Title: napD – Chaperone NapD in Cupriavidus necator

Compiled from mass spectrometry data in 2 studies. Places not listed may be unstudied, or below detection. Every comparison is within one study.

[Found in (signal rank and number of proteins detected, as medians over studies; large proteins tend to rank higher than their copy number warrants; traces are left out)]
- cultured cells: rank 2100 of 4100 (1 study)

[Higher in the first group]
- 5% CO2 vs 0.05% CO2, in Cupriavidus necator H16 strain 2071 autotrophic cultures: quantified only in 2071 5% CO2 (n=3)

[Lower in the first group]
- dilution rate 0.25 per h vs 0.05 per h, both fructose-limited, in Cupriavidus necator H16 cells from substrate-limited chemostats: 4.9x (n=4)